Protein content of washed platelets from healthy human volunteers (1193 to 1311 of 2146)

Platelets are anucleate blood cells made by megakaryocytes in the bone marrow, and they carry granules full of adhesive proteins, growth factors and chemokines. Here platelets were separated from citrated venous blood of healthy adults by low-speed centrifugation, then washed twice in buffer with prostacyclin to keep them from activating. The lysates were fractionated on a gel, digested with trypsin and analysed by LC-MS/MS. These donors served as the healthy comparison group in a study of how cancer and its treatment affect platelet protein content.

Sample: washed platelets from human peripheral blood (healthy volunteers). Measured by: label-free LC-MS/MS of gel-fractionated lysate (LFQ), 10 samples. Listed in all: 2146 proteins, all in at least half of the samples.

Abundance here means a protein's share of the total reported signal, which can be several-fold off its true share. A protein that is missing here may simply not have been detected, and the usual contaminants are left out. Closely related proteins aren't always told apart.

{"rank": 1193, "gene": "AP1S2", "name": "AP-1 complex subunit sigma-2", "share (ppm)": 28, "seen in": "10/10"}
{"rank": 1194, "gene": "GLRX", "name": "Glutaredoxin-1", "share (ppm)": 27, "seen in": "8/10"}
{"rank": 1195, "gene": "DERA", "name": "Deoxyribose-phosphate aldolase", "share (ppm)": 27, "seen in": "9/10"}
{"rank": 1196, "gene": "EIF4E", "name": "Eukaryotic translation initiation factor 4E", "share (ppm)": 27, "seen in": "10/10"}
{"rank": 1197, "gene": "LRRC47", "name": "Leucine-rich repeat-containing protein 47", "share (ppm)": 27, "seen in": "10/10"}
{"rank": 1198, "gene": "PLCB2", "name": "1-phosphatidylinositol 4,5-bisphosphate phosphodiesterase beta-2", "share (ppm)": 27, "seen in": "9/10"}
{"rank": 1199, "gene": "ACAD9", "name": "Complex I assembly factor ACAD9, mitochondrial", "share (ppm)": 27, "seen in": "9/10"}
{"rank": 1200, "gene": "ECPAS", "name": "Proteasome adapter and scaffold protein ECM29", "share (ppm)": 27, "seen in": "10/10"}
{"rank": 1201, "gene": "IRAK4", "name": "Interleukin-1 receptor-associated kinase 4", "share (ppm)": 27, "seen in": "10/10"}
{"rank": 1202, "gene": "SAR1B", "name": "Small COPII coat GTPase SAR1B", "share (ppm)": 27, "seen in": "10/10"}
{"rank": 1203, "gene": "IGLC2", "name": "", "share (ppm)": 27, "seen in": "9/10"}
{"rank": 1204, "gene": "PIN1", "name": "Peptidyl-prolyl cis-trans isomerase NIMA-interacting 1", "share (ppm)": 27, "seen in": "9/10"}
{"rank": 1205, "gene": "RP2", "name": "Protein XRP2", "share (ppm)": 27, "seen in": "10/10"}
{"rank": 1206, "gene": "CUL5", "name": "Cullin-5", "share (ppm)": 27, "seen in": "9/10"}
{"rank": 1207, "gene": "PTPRA", "name": "", "share (ppm)": 27, "seen in": "9/10"}
{"rank": 1208, "gene": "NRDC", "name": "Nardilysin", "share (ppm)": 27, "seen in": "10/10"}
{"rank": 1209, "gene": "ARMCX3", "name": "Armadillo repeat-containing X-linked protein 3", "share (ppm)": 27, "seen in": "10/10"}
{"rank": 1210, "gene": "EIF3K", "name": "Eukaryotic translation initiation factor 3 subunit K", "share (ppm)": 27, "seen in": "9/10"}
{"rank": 1211, "gene": "IARS2", "name": "Isoleucine--tRNA ligase, mitochondrial", "share (ppm)": 27, "seen in": "9/10"}
{"rank": 1212, "gene": "GAPVD1", "name": "GTPase-activating protein and VPS9 domain-containing protein 1", "share (ppm)": 27, "seen in": "10/10"}
{"rank": 1213, "gene": "ITGAV", "name": "Integrin alpha-V", "share (ppm)": 26, "seen in": "10/10"}
{"rank": 1214, "gene": "SUGT1", "name": "Protein SGT1 homolog", "share (ppm)": 26, "seen in": "9/10"}
{"rank": 1215, "gene": "SURF4", "name": "Surfeit locus protein 4", "share (ppm)": 26, "seen in": "10/10"}
{"rank": 1216, "gene": "EIF3E", "name": "Eukaryotic translation initiation factor 3 subunit E", "share (ppm)": 26, "seen in": "10/10"}
{"rank": 1217, "gene": "CTDSPL", "name": "CTD small phosphatase-like protein", "share (ppm)": 26, "seen in": "8/10"}
{"rank": 1218, "gene": "CNP", "name": "2',3'-cyclic-nucleotide 3'-phosphodiesterase", "share (ppm)": 26, "seen in": "10/10"}
{"rank": 1219, "gene": "TXNDC17", "name": "Thioredoxin domain-containing protein 17", "share (ppm)": 26, "seen in": "9/10"}
{"rank": 1220, "gene": "SHMT1", "name": "Serine hydroxymethyltransferase, cytosolic", "share (ppm)": 26, "seen in": "9/10"}
{"rank": 1221, "gene": "PPP2R2A", "name": "Serine/threonine-protein phosphatase 2A 55 kDa regulatory subunit B alpha isoform", "share (ppm)": 26, "seen in": "10/10"}
{"rank": 1222, "gene": "PRKAG1", "name": "5'-AMP-activated protein kinase subunit gamma-1", "share (ppm)": 26, "seen in": "10/10"}
{"rank": 1223, "gene": "HSPH1", "name": "Heat shock protein 105 kDa", "share (ppm)": 26, "seen in": "9/10"}
{"rank": 1224, "gene": "UBE2J1", "name": "Ubiquitin-conjugating enzyme E2 J1", "share (ppm)": 26, "seen in": "10/10"}
{"rank": 1225, "gene": "NAE1", "name": "NEDD8-activating enzyme E1 regulatory subunit", "share (ppm)": 26, "seen in": "9/10"}
{"rank": 1226, "gene": "NDUFV1", "name": "NADH dehydrogenase [ubiquinone] flavoprotein 1, mitochondrial", "share (ppm)": 26, "seen in": "9/10"}
{"rank": 1227, "gene": "INPP5A", "name": "Inositol polyphosphate-5-phosphatase A", "share (ppm)": 26, "seen in": "10/10"}
{"rank": 1228, "gene": "NME1", "name": "Nucleoside diphosphate kinase A", "share (ppm)": 26, "seen in": "8/10"}
{"rank": 1229, "gene": "SH3GL1", "name": "Endophilin-A2", "share (ppm)": 26, "seen in": "9/10"}
{"rank": 1230, "gene": "PITPNM2", "name": "Membrane-associated phosphatidylinositol transfer protein 2", "share (ppm)": 26, "seen in": "10/10"}
{"rank": 1231, "gene": "VPS28", "name": "Vacuolar protein sorting-associated protein 28 homolog", "share (ppm)": 26, "seen in": "10/10"}
{"rank": 1232, "gene": "CTSW", "name": "Cathepsin W", "share (ppm)": 26, "seen in": "10/10"}
{"rank": 1233, "gene": "UBA3", "name": "NEDD8-activating enzyme E1 catalytic subunit", "share (ppm)": 25, "seen in": "9/10"}
{"rank": 1234, "gene": "EIF3A", "name": "Eukaryotic translation initiation factor 3 subunit A", "share (ppm)": 25, "seen in": "9/10"}
{"rank": 1235, "gene": "CALCOCO1", "name": "Calcium-binding and coiled-coil domain-containing protein 1", "share (ppm)": 25, "seen in": "9/10"}
{"rank": 1236, "gene": "SNX6", "name": "Sorting nexin-6", "share (ppm)": 25, "seen in": "10/10"}
{"rank": 1237, "gene": "DCUN1D1", "name": "DCN1-like protein 1", "share (ppm)": 25, "seen in": "10/10"}
{"rank": 1238, "gene": "CLIP2", "name": "CAP-Gly domain-containing linker protein 2", "share (ppm)": 25, "seen in": "10/10"}
{"rank": 1239, "gene": "ATP5F1E", "name": "ATP synthase F(1) complex subunit epsilon, mitochondrial", "share (ppm)": 25, "seen in": "7/10"}
{"rank": 1240, "gene": "FKBP3", "name": "Peptidyl-prolyl cis-trans isomerase FKBP3", "share (ppm)": 25, "seen in": "10/10"}
{"rank": 1241, "gene": "IGHA1", "name": "Immunoglobulin heavy constant alpha 1", "share (ppm)": 25, "seen in": "8/10"}
{"rank": 1242, "gene": "CPT2", "name": "Carnitine O-palmitoyltransferase 2, mitochondrial", "share (ppm)": 25, "seen in": "9/10"}
{"rank": 1243, "gene": "HLA-E", "name": "HLA class I histocompatibility antigen, alpha chain E", "share (ppm)": 25, "seen in": "10/10"}
{"rank": 1244, "gene": "ABRACL", "name": "Costars family protein ABRACL", "share (ppm)": 25, "seen in": "6/10"}
{"rank": 1245, "gene": "ARF6", "name": "ADP-ribosylation factor 6", "share (ppm)": 25, "seen in": "10/10"}
{"rank": 1246, "gene": "DUSP23", "name": "Dual specificity protein phosphatase 23", "share (ppm)": 25, "seen in": "7/10"}
{"rank": 1247, "gene": "PPP2R5A", "name": "Serine/threonine-protein phosphatase 2A 56 kDa regulatory subunit alpha isoform", "share (ppm)": 25, "seen in": "10/10"}
{"rank": 1248, "gene": "USP24", "name": "Ubiquitin carboxyl-terminal hydrolase 24", "share (ppm)": 25, "seen in": "10/10"}
{"rank": 1249, "gene": "FN3KRP", "name": "Ketosamine-3-kinase", "share (ppm)": 25, "seen in": "8/10"}
{"rank": 1250, "gene": "EXOC4", "name": "Exocyst complex component 4", "share (ppm)": 25, "seen in": "10/10"}
{"rank": 1251, "gene": "TESC", "name": "Calcineurin B homologous protein 3", "share (ppm)": 25, "seen in": "8/10"}
{"rank": 1252, "gene": "SLC25A15", "name": "Mitochondrial ornithine transporter 1", "share (ppm)": 25, "seen in": "10/10"}
{"rank": 1253, "gene": "DNAJC3", "name": "DnaJ homolog subfamily C member 3", "share (ppm)": 25, "seen in": "9/10"}
{"rank": 1254, "gene": "SIAE", "name": "Sialate O-acetylesterase", "share (ppm)": 25, "seen in": "10/10"}
{"rank": 1255, "gene": "MSRA", "name": "Mitochondrial peptide methionine sulfoxide reductase", "share (ppm)": 24, "seen in": "10/10"}
{"rank": 1256, "gene": "NDUFA7", "name": "NADH dehydrogenase [ubiquinone] 1 alpha subcomplex subunit 7", "share (ppm)": 24, "seen in": "10/10"}
{"rank": 1257, "gene": "PPP6R3", "name": "Protein phosphatase 6 regulatory subunit 3", "share (ppm)": 24, "seen in": "9/10"}
{"rank": 1258, "gene": "LXN", "name": "Latexin", "share (ppm)": 24, "seen in": "8/10"}
{"rank": 1259, "gene": "NEK9", "name": "Serine/threonine-protein kinase Nek9", "share (ppm)": 24, "seen in": "9/10"}
{"rank": 1260, "gene": "SMS", "name": "Spermine synthase", "share (ppm)": 24, "seen in": "10/10"}
{"rank": 1261, "gene": "REEP5", "name": "Receptor expression-enhancing protein 5", "share (ppm)": 24, "seen in": "9/10"}
{"rank": 1262, "gene": "MOGS", "name": "Mannosyl-oligosaccharide glucosidase", "share (ppm)": 24, "seen in": "9/10"}
{"rank": 1263, "gene": "CASP6", "name": "Caspase-6", "share (ppm)": 24, "seen in": "10/10"}
{"rank": 1264, "gene": "STAMBP", "name": "STAM-binding protein", "share (ppm)": 24, "seen in": "10/10"}
{"rank": 1265, "gene": "GSK3B", "name": "Glycogen synthase kinase-3 beta", "share (ppm)": 24, "seen in": "10/10"}
{"rank": 1266, "gene": "RAB3GAP2", "name": "Rab3 GTPase-activating protein non-catalytic subunit", "share (ppm)": 24, "seen in": "10/10"}
{"rank": 1267, "gene": "NDUFA8", "name": "NADH dehydrogenase [ubiquinone] 1 alpha subcomplex subunit 8", "share (ppm)": 24, "seen in": "10/10"}
{"rank": 1268, "gene": "COX7A2", "name": "Cytochrome c oxidase subunit 7A2, mitochondrial", "share (ppm)": 24, "seen in": "9/10"}
{"rank": 1269, "gene": "GORASP2", "name": "Golgi reassembly-stacking protein 2", "share (ppm)": 24, "seen in": "10/10"}
{"rank": 1270, "gene": "KLC1", "name": "Kinesin light chain", "share (ppm)": 24, "seen in": "9/10"}
{"rank": 1271, "gene": "GLIPR2", "name": "Golgi-associated plant pathogenesis-related protein 1", "share (ppm)": 24, "seen in": "10/10"}
{"rank": 1272, "gene": "ITGB5", "name": "Integrin beta-5", "share (ppm)": 24, "seen in": "9/10"}
{"rank": 1273, "gene": "PLXNB2", "name": "Plexin-B2", "share (ppm)": 24, "seen in": "10/10"}
{"rank": 1274, "gene": "PSMD4", "name": "26S proteasome non-ATPase regulatory subunit 4", "share (ppm)": 24, "seen in": "8/10"}
{"rank": 1275, "gene": "APOH", "name": "Beta-2-glycoprotein 1", "share (ppm)": 24, "seen in": "9/10"}
{"rank": 1276, "gene": "ACYP1", "name": "Acylphosphatase-1", "share (ppm)": 24, "seen in": "10/10"}
{"rank": 1277, "gene": "ABCE1", "name": "ATP-binding cassette sub-family E member 1", "share (ppm)": 23, "seen in": "9/10"}
{"rank": 1278, "gene": "TM9SF3", "name": "Transmembrane 9 superfamily member 3", "share (ppm)": 23, "seen in": "10/10"}
{"rank": 1279, "gene": "PLEKHF2", "name": "Pleckstrin homology domain-containing family F member 2", "share (ppm)": 23, "seen in": "8/10"}
{"rank": 1280, "gene": "H3C15", "name": "Histone H3.2", "share (ppm)": 23, "seen in": "6/10"}
{"rank": 1281, "gene": "RNF213", "name": "E3 ubiquitin-protein ligase RNF213", "share (ppm)": 23, "seen in": "10/10"}
{"rank": 1282, "gene": "HNRNPF", "name": "Heterogeneous nuclear ribonucleoprotein F", "share (ppm)": 23, "seen in": "10/10"}
{"rank": 1283, "gene": "LAMA4", "name": "Laminin subunit alpha-4", "share (ppm)": 23, "seen in": "10/10"}
{"rank": 1284, "gene": "LONP1", "name": "Lon protease homolog, mitochondrial", "share (ppm)": 23, "seen in": "9/10"}
{"rank": 1285, "gene": "PSAP", "name": "Prosaposin", "share (ppm)": 23, "seen in": "7/10"}
{"rank": 1286, "gene": "CDS2", "name": "Phosphatidate cytidylyltransferase 2", "share (ppm)": 23, "seen in": "10/10"}
{"rank": 1287, "gene": "TMEM40", "name": "Transmembrane protein 40", "share (ppm)": 23, "seen in": "10/10"}
{"rank": 1288, "gene": "DENND3", "name": "DENN domain-containing protein 3", "share (ppm)": 23, "seen in": "10/10"}
{"rank": 1289, "gene": "KGD4", "name": "Alpha-ketoglutarate dehydrogenase component 4", "share (ppm)": 23, "seen in": "10/10"}
{"rank": 1290, "gene": "AKT2", "name": "RAC-beta serine/threonine-protein kinase", "share (ppm)": 23, "seen in": "9/10"}
{"rank": 1291, "gene": "HEXB", "name": "Beta-hexosaminidase subunit beta", "share (ppm)": 23, "seen in": "8/10"}
{"rank": 1292, "gene": "HIBCH", "name": "3-hydroxyisobutyryl-CoA hydrolase, mitochondrial", "share (ppm)": 23, "seen in": "10/10"}
{"rank": 1293, "gene": "GNAS", "name": "Guanine nucleotide-binding protein G(s) subunit alpha isoforms short", "share (ppm)": 23, "seen in": "10/10"}
{"rank": 1294, "gene": "BNIP2", "name": "BCL2/adenovirus E1B 19 kDa protein-interacting protein 2", "share (ppm)": 23, "seen in": "9/10"}
{"rank": 1295, "gene": "CTTN", "name": "Src substrate cortactin", "share (ppm)": 23, "seen in": "9/10"}
{"rank": 1296, "gene": "TLN2", "name": "Talin-2", "share (ppm)": 23, "seen in": "10/10"}
{"rank": 1297, "gene": "SORD", "name": "Sorbitol dehydrogenase", "share (ppm)": 23, "seen in": "10/10"}
{"rank": 1298, "gene": "DAG1", "name": "Dystroglycan 1", "share (ppm)": 23, "seen in": "10/10"}
{"rank": 1299, "gene": "TBC1D23", "name": "TBC1 domain family member 23", "share (ppm)": 23, "seen in": "9/10"}
{"rank": 1300, "gene": "MEMO1", "name": "Protein MEMO1", "share (ppm)": 23, "seen in": "10/10"}
{"rank": 1301, "gene": "FARSB", "name": "Phenylalanine--tRNA ligase beta subunit", "share (ppm)": 23, "seen in": "10/10"}
{"rank": 1302, "gene": "PSMD14", "name": "26S proteasome non-ATPase regulatory subunit 14", "share (ppm)": 23, "seen in": "9/10"}
{"rank": 1303, "gene": "CRYL1", "name": "Lambda-crystallin homolog", "share (ppm)": 23, "seen in": "10/10"}
{"rank": 1304, "gene": "LRRC32", "name": "Transforming growth factor beta activator LRRC32", "share (ppm)": 23, "seen in": "9/10"}
{"rank": 1305, "gene": "TSNAX", "name": "Translin-associated protein X", "share (ppm)": 23, "seen in": "10/10"}
{"rank": 1306, "gene": "ARPC1A", "name": "Actin-related protein 2/3 complex subunit 1A", "share (ppm)": 22, "seen in": "10/10"}
{"rank": 1307, "gene": "INPP5D", "name": "Phosphatidylinositol 3,4,5-trisphosphate 5-phosphatase 1", "share (ppm)": 22, "seen in": "9/10"}
{"rank": 1308, "gene": "CCN2", "name": "CCN family member 2", "share (ppm)": 22, "seen in": "8/10"}
{"rank": 1309, "gene": "PICALM", "name": "Phosphatidylinositol-binding clathrin assembly protein", "share (ppm)": 22, "seen in": "9/10"}
{"rank": 1310, "gene": "MAPKAPK2", "name": "MAP kinase-activated protein kinase 2", "share (ppm)": 22, "seen in": "10/10"}
{"rank": 1311, "gene": "CYTH2", "name": "Cytohesin-2", "share (ppm)": 22, "seen in": "10/10"}